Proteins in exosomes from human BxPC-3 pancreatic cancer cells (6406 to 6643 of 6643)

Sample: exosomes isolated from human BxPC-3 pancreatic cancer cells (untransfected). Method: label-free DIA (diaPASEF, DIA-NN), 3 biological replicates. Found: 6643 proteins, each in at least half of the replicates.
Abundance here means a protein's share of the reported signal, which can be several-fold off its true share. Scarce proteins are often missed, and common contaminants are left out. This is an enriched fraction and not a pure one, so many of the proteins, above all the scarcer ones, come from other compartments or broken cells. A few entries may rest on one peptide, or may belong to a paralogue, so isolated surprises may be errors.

- PIGQ [H0YFM9] | 5.6 ppm
- AREG [P15514] | 5.6 ppm, known location: membrane
- RCC1L [Q96I51] | 5.6 ppm, known location: mitochondrion
- DGKQ [P52824] | 5.6 ppm, known location: cytoplasm and cytosol
- DMAC2 [Q9NW81] | 5.6 ppm, known location: mitochondrion
- MEA1 [Q16626] | 5.6 ppm
- LYRM4 [Q9HD34] | 5.6 ppm, known location: mitochondrion and nucleus
- C8orf33 [Q9H7E9] | 5.6 ppm
- MT1F [P04733] | 5.5 ppm
- SRPX2 [O60687] | 5.5 ppm, known location: secreted and cytoplasm
- TEFM [Q96QE5] | 5.5 ppm, known location: mitochondrion
- QPCTL [Q9NXS2] | 5.5 ppm, known location: Golgi
- SCRN1 [Q12765] | 5.5 ppm, known location: cytoplasm
- UBE3B [Q7Z3V4] | 5.5 ppm, known location: postsynaptic density
- ACVR1B [P36896] | 5.4 ppm, known location: cell membrane
- TRAF7 [Q6Q0C0] | 5.4 ppm, known location: cytoplasmic vesicle and cytoplasm
- TSPO [P30536] | 5.4 ppm, known location: mitochondrion
- SLC35C1 [Q96A29] | 5.4 ppm, known location: Golgi
- SYNRG [Q9UMZ2] | 5.4 ppm, known location: cytoplasm and Golgi
- C2CD2 [Q9Y426] | 5.4 ppm, known location: membrane
- RHOQ [P17081] | 5.3 ppm, known location: cytoplasm and cell membrane
- GRB10 [Q13322] | 5.3 ppm, known location: cytoplasm
- TRADD [Q15628] | 5.3 ppm, known location: nucleus and cytoplasm
- PDK3 [Q15120] | 5.3 ppm, known location: mitochondrion
- PELI2 [Q9HAT8] | 5.3 ppm
- SMIM11 [P58511] | 5.3 ppm, known location: membrane
- TOMM7 [Q9P0U1] | 5.3 ppm, known location: mitochondrion
- LZTFL1 [Q9NQ48] | 5.3 ppm, known location: cytoplasm
- EDEM2 [Q9BV94] | 5.3 ppm, known location: endoplasmic reticulum
- ALG6 [Q9Y672] | 5.2 ppm, known location: endoplasmic reticulum
- PARD3 [Q8TEW0] | 5.2 ppm, known location: cytoplasm and endomembrane system
- CISD3 [P0C7P0] | 5.2 ppm, known location: mitochondrion
- MEFV [O15553] | 5.2 ppm, known location: cytoplasm and cytoskeleton
- ZNF771 [Q7L3S4] | 5.2 ppm, known location: nucleus
- HLTF [Q14527] | 5.2 ppm, known location: cytoplasm and nucleus
- C6orf120 [Q7Z4R8] | 5.2 ppm, known location: secreted
- RPL3L [Q92901] | 5.1 ppm
- ANTXR1 [Q9H6X2] | 5.1 ppm, known location: cell membrane and cell projection
- FBXO11 [Q86XK2] | 5.1 ppm, known location: nucleus and chromosome
- FAM241A [Q8N8J7] | 5.1 ppm, known location: membrane
- KALRN [O60229] | 5.1 ppm, known location: cytoplasm and cytoskeleton
- MTFMT [Q96DP5] | 5.1 ppm, known location: mitochondrion
- IFT46 [Q9NQC8] | 5 ppm, known location: cytoplasm and cytoskeleton
- CWC27 [Q6UX04] | 5 ppm, known location: nucleus
- SEC11C [Q9BY50] | 5 ppm, known location: endoplasmic reticulum
- PECR [Q9BY49] | 5 ppm, known location: peroxisome
- TMTC3 [Q6ZXV5] | 5 ppm, known location: membrane and endoplasmic reticulum
- KLHL36 [Q8N4N3] | 5 ppm
- MFAP2 [P55001] | 4.9 ppm, known location: secreted and extracellular space
- PEX13 [Q92968] | 4.9 ppm, known location: peroxisome
- MREG [Q8N565] | 4.9 ppm, known location: apical cell membrane and melanosome membrane
- ZNF503 [Q96F45] | 4.9 ppm, known location: nucleus
- ZNF146 [Q15072] | 4.9 ppm, known location: nucleus
- DENND6A [Q8IWF6] | 4.9 ppm, known location: recycling endosome and cytoplasm
- MED29 [Q9NX70] | 4.9 ppm, known location: nucleus
- SPATA20 [Q8TB22] | 4.9 ppm, known location: secreted
- REEP3 [Q6NUK4] | 4.9 ppm, known location: endoplasmic reticulum
- H2AC4 [P04908] | 4.9 ppm, known location: nucleus and chromosome
- MERTK [Q12866] | 4.8 ppm, known location: cell membrane
- ATG101 [Q9BSB4] | 4.8 ppm, known location: cytoplasm and preautophagosomal structure
- MAVS [Q7Z434] | 4.8 ppm, known location: mitochondrion and peroxisome
- MRPS14 [O60783] | 4.8 ppm, known location: mitochondrion
- CDK5RAP2 [Q96SN8] | 4.8 ppm, known location: cytoplasm and cytoskeleton
- LMCD1 [Q9NZU5] | 4.8 ppm, known location: cytoplasm and nucleus
- DHRS1 [Q96LJ7] | 4.8 ppm, known location: endoplasmic reticulum
- ZCRB1 [Q8TBF4] | 4.7 ppm, known location: nucleus and nucleoplasm
- SIGMAR1 [Q99720] | 4.7 ppm, known location: nucleus and cytoplasmic vesicle
- COQ8B [Q96D53] | 4.7 ppm, known location: mitochondrion and cytoplasm
- LMBRD1 [Q9NUN5] | 4.7 ppm, known location: endoplasmic reticulum and lysosome
- STN1 [Q9H668] | 4.7 ppm, known location: nucleus and chromosome
- RRP8 [O43159] | 4.7 ppm, known location: nucleus and nucleolus
- SHB [Q15464] | 4.7 ppm, known location: cytoplasm and cell membrane
- FNIP1 [Q8TF40] | 4.7 ppm, known location: lysosome and cytoplasm
- MGAT4A [Q9UM21] | 4.7 ppm, known location: Golgi and secreted
- RETSAT [Q6NUM9] | 4.7 ppm, known location: endoplasmic reticulum
- CNST [Q6PJW8] | 4.7 ppm, known location: cell membrane and Golgi
- FAM210A [Q96ND0] | 4.6 ppm, known location: membrane and mitochondrion
- PRDM10 [Q9NQV6] | 4.6 ppm, known location: nucleus
- ENTPD6 [O75354] | 4.6 ppm, known location: Golgi and secreted
- DNMBP [Q6XZF7] | 4.6 ppm, known location: cytoplasm and Golgi
- HERC5 [Q9UII4] | 4.6 ppm, known location: cytoplasm and perinuclear region
- TMEM68 [Q96MH6] | 4.5 ppm, known location: endoplasmic reticulum
- SASH1 [O94885] | 4.5 ppm, known location: cytoplasm
- PRKD3 [O94806] | 4.5 ppm, known location: cytoplasm and membrane
- EFNB2 [P52799] | 4.5 ppm, known location: cell membrane and cell junction
- TAPT1 [Q6NXT6] | 4.5 ppm, known location: cytoplasm and cytoskeleton
- FADD [Q13158] | 4.5 ppm, known location: cytoplasm
- TMEM147 [Q9BVK8] | 4.5 ppm, known location: endoplasmic reticulum and nucleus
- MUL1 [Q969V5] | 4.5 ppm, known location: mitochondrion and peroxisome
- GAL [P22466] | 4.4 ppm, known location: secreted
- HLA-DQB1 [P01920] | 4.4 ppm, known location: cell membrane and endoplasmic reticulum
- PTPN14 [Q15678] | 4.4 ppm, known location: cytoplasm and cytoskeleton
- USP28 [Q96RU2] | 4.4 ppm, known location: nucleus and nucleoplasm
- LYRM2 [Q9NU23] | 4.4 ppm, known location: mitochondrion
- WDR49 [A0A3B3IS43] | 4.4 ppm
- RRN3 [Q9NYV6] | 4.3 ppm, known location: nucleus and nucleolus
- IAH1 [Q2TAA2] | 4.3 ppm
- CARD8 [Q9Y2G2] | 4.3 ppm, known location: cytoplasm and nucleus
- ALKBH4 [Q9NXW9] | 4.3 ppm, known location: cytoplasm and nucleus
- MTO1 [Q9Y2Z2] | 4.2 ppm, known location: mitochondrion
- GABPB1 [Q06547] | 4.2 ppm, known location: nucleus
- IL3RA [P26951] | 4.2 ppm, known location: cell membrane
- GALNT6 [Q8NCL4] | 4.2 ppm, known location: Golgi
- TESC [Q96BS2] | 4.2 ppm, known location: nucleus and cytoplasm
- ZMYM1 [Q5SVZ6] | 4.2 ppm, known location: nucleus
- SENP8 [Q96LD8] | 4.2 ppm
- LARP1B [Q659C4] | 4.2 ppm
- CMTR2 [Q8IYT2] | 4.2 ppm, known location: nucleus and cytoplasm
- DNAJC1 [Q96KC8] | 4.2 ppm, known location: endoplasmic reticulum and nucleus
- SLC25A35 [Q3KQZ1] | 4.2 ppm, known location: mitochondrion
- PGM5 [Q15124] | 4.2 ppm, known location: cell junction and adherens junction
- ATG2B [Q96BY7] | 4.2 ppm, known location: preautophagosomal structure membrane and lipid droplet
- SLC35B1 [P78383] | 4.2 ppm, known location: endoplasmic reticulum
- MMAA [Q8IVH4] | 4.1 ppm, known location: mitochondrion and cytoplasm
- NFKBIB [Q15653] | 4.1 ppm, known location: cytoplasm and nucleus
- SLC26A2 [P50443] | 4.1 ppm, known location: cell membrane and apical cell membrane
- MIDEAS [Q6PJG2] | 4.1 ppm, known location: nucleus
- CALHM2 [Q9HA72] | 4.1 ppm, known location: cell membrane
- CDA [P32320] | 4.1 ppm
- RFXANK [O14593] | 4 ppm, known location: cytoplasm and nucleus
- TTC3 [P53804] | 4 ppm, known location: nucleus and cytoplasm
- SCAF1 [Q9H7N4] | 4 ppm, known location: nucleus
- SZT2 [Q5T011] | 4 ppm, known location: lysosome and peroxisome
- CNTFR [P26992] | 4 ppm, known location: cell membrane
- RPL39 [P62891] | 4 ppm, known location: cytoplasm
- UBE2J1 [Q9Y385] | 4 ppm, known location: endoplasmic reticulum
- MEF2A [Q02078] | 4 ppm, known location: nucleus
- CDAN1 [Q8IWY9] | 3.9 ppm, known location: cytoplasm and nucleus
- LRRC42 [Q9Y546] | 3.9 ppm
- VCF1 [Q969W3] | 3.9 ppm
- DOP1A [Q5JWR5] | 3.9 ppm, known location: Golgi
- TTC5 [Q8N0Z6] | 3.9 ppm, known location: nucleus and cytoplasm
- KIRREL1 [Q96J84] | 3.9 ppm, known location: cell membrane
- NDFIP2 [Q9NV92] | 3.9 ppm, known location: endosome membrane and Golgi
- ZWINT [O95229] | 3.8 ppm, known location: nucleus and chromosome
- KAT6A [Q92794] | 3.8 ppm, known location: nucleus and nucleolus
- DNAJB14 [Q8TBM8] | 3.8 ppm, known location: endoplasmic reticulum and nucleus
- EMSY [Q7Z589] | 3.8 ppm, known location: nucleus
- KDELR2 [P33947] | 3.8 ppm, known location: endoplasmic reticulum and Golgi
- JAG1 [P78504] | 3.8 ppm, known location: membrane and cell membrane
- LOXL4 [Q96JB6] | 3.7 ppm, known location: secreted and extracellular space
- MOCS2 [O96007] | 3.7 ppm, known location: cytoplasm and cytosol
- TAX1BP3 [O14907] | 3.7 ppm, known location: cytoplasm and nucleus
- PLXNC1 [O60486] | 3.7 ppm, known location: membrane
- XRCC3 [O43542] | 3.7 ppm, known location: nucleus and cytoplasm
- GON4L [Q3T8J9] | 3.7 ppm, known location: nucleus
- PXMP4 [Q9Y6I8] | 3.6 ppm, known location: peroxisome
- NBL1 [P41271] | 3.6 ppm, known location: secreted
- GTPBP6 [O43824] | 3.6 ppm
- ITPRIP [Q8IWB1] | 3.6 ppm, known location: cell membrane and nucleus
- MED9 [Q9NWA0] | 3.6 ppm, known location: nucleus
- ARHGAP5 [Q13017] | 3.6 ppm, known location: cytoplasm and cell membrane
- BACH1 [O14867] | 3.6 ppm, known location: nucleus
- TWSG1 [Q9GZX9] | 3.6 ppm, known location: secreted
- SNRNP35 [Q16560] | 3.6 ppm, known location: nucleus
- C7orf25 [Q9BPX7] | 3.5 ppm
- TXNDC11 [Q6PKC3] | 3.5 ppm, known location: endoplasmic reticulum
- MAP4K2 [Q12851] | 3.5 ppm, known location: cytoplasm and basolateral cell membrane
- SLC36A4 [Q6YBV0] | 3.5 ppm, known location: lysosome
- ATG2A [Q2TAZ0] | 3.5 ppm, known location: preautophagosomal structure membrane and lipid droplet
- PSG4 [Q00888] | 3.5 ppm, known location: secreted
- TOPBP1 [Q92547] | 3.5 ppm, known location: nucleus and chromosome
- GABARAP [O95166] | 3.5 ppm, known location: cytoplasmic vesicle and autophagosome membrane
- FEM1B [Q9UK73] | 3.4 ppm, known location: cytoplasm and nucleus
- TMEM237 [Q96Q45] | 3.4 ppm, known location: membrane and cell projection
- ZMYND11 [Q15326] | 3.3 ppm, known location: nucleus and chromosome
- RPUSD2 [Q8IZ73] | 3.2 ppm
- URGCP [Q8TCY9] | 3.2 ppm, known location: cytoplasm and nucleus
- ANO10 [Q9NW15] | 3.2 ppm, known location: cell membrane
- TNK2 [Q07912] | 3.2 ppm, known location: cell membrane and nucleus
- C2CD2L [O14523] | 3.2 ppm, known location: endoplasmic reticulum and cell membrane
- RELN [P78509] | 3.2 ppm, known location: secreted and extracellular space
- TRIM16 [O95361] | 3.2 ppm, known location: cytoplasm
- B3GLCT [Q6Y288] | 3.2 ppm, known location: endoplasmic reticulum
- SCUBE1 [Q8IWY4] | 3.2 ppm, known location: secreted and cell membrane
- METTL17 [Q9H7H0] | 3.2 ppm, known location: mitochondrion
- GLRX2 [Q9NS18] | 3.1 ppm, known location: mitochondrion and nucleus
- FASTKD3 [Q14CZ7] | 3.1 ppm, known location: mitochondrion
- USP33 [Q8TEY7] | 3.1 ppm, known location: cytoplasm and perinuclear region
- ABCD4 [O14678] | 3.1 ppm, known location: endoplasmic reticulum and lysosome
- TAF6L [Q9Y6J9] | 3.1 ppm, known location: nucleus
- DCLK1 [O15075] | 3 ppm
- FAM118B [Q9BPY3] | 3 ppm, known location: nucleus and cajal body
- LAGE3 [Q14657] | 3 ppm, known location: cytoplasm and nucleus
- JMY [Q8N9B5] | 3 ppm, known location: nucleus and cytoplasmic vesicle
- ICA1 [Q05084] | 2.9 ppm, known location: cytoplasm and cytosol
- FOXRED2 [Q8IWF2] | 2.9 ppm, known location: endoplasmic reticulum
- MRPS16 [Q9Y3D3] | 2.9 ppm, known location: mitochondrion
- ACYP2 [P14621] | 2.8 ppm
- BLTP2 [Q14667] | 2.8 ppm, known location: cell membrane and endoplasmic reticulum
- MRPL57 [Q9BQC6] | 2.8 ppm, known location: mitochondrion
- DOCK6 [Q96HP0] | 2.8 ppm, known location: cytoplasm and perinuclear region
- SLC39A7 [Q92504] | 2.8 ppm, known location: endoplasmic reticulum and Golgi
- NOL8 [Q76FK4] | 2.8 ppm, known location: nucleus and nucleolus
- EPG5 [Q9HCE0] | 2.7 ppm, known location: cytoplasm and perinuclear region
- GTPBP3 [Q969Y2] | 2.7 ppm, known location: mitochondrion and cytoplasm
- C3orf38 [Q5JPI3] | 2.7 ppm
- TBC1D7 [Q9P0N9] | 2.7 ppm, known location: lysosome and cytoplasmic vesicle
- PIGH [Q14442] | 2.7 ppm, known location: cytoplasm
- EPB41L5 [Q9HCM4] | 2.7 ppm, known location: cytoplasm and cell junction
- CTTNBP2NL [Q9P2B4] | 2.7 ppm, known location: cell projection and lamellipodium
- ATG16L1 [Q676U5] | 2.6 ppm, known location: cytoplasm and preautophagosomal structure membrane
- BRD8 [Q9H0E9] | 2.6 ppm, known location: nucleus
- KMT2B [Q9UMN6] | 2.6 ppm, known location: nucleus
- PDSS2 [Q86YH6] | 2.6 ppm, known location: mitochondrion
- ODAD3 [A5D8V7] | 2.6 ppm, known location: cytoplasm and cytoskeleton
- PKHD1L1 [Q86WI1] | 2.5 ppm, known location: membrane and cell projection
- ICAM2 [P13598] | 2.5 ppm, known location: membrane and cell projection
- PLA2G7 [Q13093] | 2.5 ppm, known location: secreted and extracellular space
- MRPS18C [Q9Y3D5] | 2.4 ppm, known location: mitochondrion
- RELL1 [Q8IUW5] | 2.4 ppm, known location: cell membrane
- SMPDL3A [Q92484] | 2.4 ppm, known location: secreted
- MCRIP2 [Q9BUT9] | 2.4 ppm, known location: cytoplasm and stress granule
- CMC2 [Q9NRP2] | 2.3 ppm, known location: mitochondrion
- NTN1 [O95631] | 2.2 ppm, known location: secreted and cytoplasm
- PHLDA2 [Q53GA4] | 2.2 ppm, known location: cytoplasm and membrane
- MTHFSD [Q2M296] | 2.1 ppm
- ABCC6 [O95255] | 2.1 ppm, known location: basal cell membrane and basolateral cell membrane
- ADAMTSL4 [Q6UY14] | 2.1 ppm, known location: secreted and extracellular space
- WLS [Q5T9L3] | 2.1 ppm, known location: Golgi and cytoplasmic vesicle membrane
- PEX19 [P40855] | 2.1 ppm, known location: cytoplasm and peroxisome
- NDST1 [P52848] | 2.1 ppm, known location: Golgi
- BMP4 [P12644] | 2 ppm, known location: secreted and extracellular space
- ZNF281 [Q9Y2X9] | 2 ppm, known location: nucleus
- CNEP1R1 [Q8N9A8] | 2 ppm, known location: nucleus and cytoplasm
- BAZ2B [Q9UIF8] | 2 ppm, known location: nucleus
- ACADL [P28330] | 2 ppm, known location: mitochondrion
- DNPH1 [O43598] | 2 ppm, known location: cytoplasm and nucleus
- PXMP2 [Q9NR77] | 1.9 ppm, known location: peroxisome
- SIRT7 [Q9NRC8] | 1.9 ppm, known location: nucleus and nucleolus
- CFAP410 [O43822] | 1.9 ppm, known location: mitochondrion and cytoplasm
- NCOA2 [Q15596] | 1.7 ppm, known location: nucleus
- CABIN1 [Q9Y6J0] | 1.6 ppm, known location: nucleus
- TSGA10 [Q9BZW7] | 1.6 ppm, known location: cytoplasm and cytoskeleton
- ZFYVE1 [Q9HBF4] | 1.6 ppm, known location: Golgi and endoplasmic reticulum
- TMEM164 [Q5U3C3] | 1.5 ppm, known location: membrane
- GPC3 [P51654] | 1.3 ppm, known location: cell membrane
- ABAT [P80404] | 0.91 ppm, known location: mitochondrion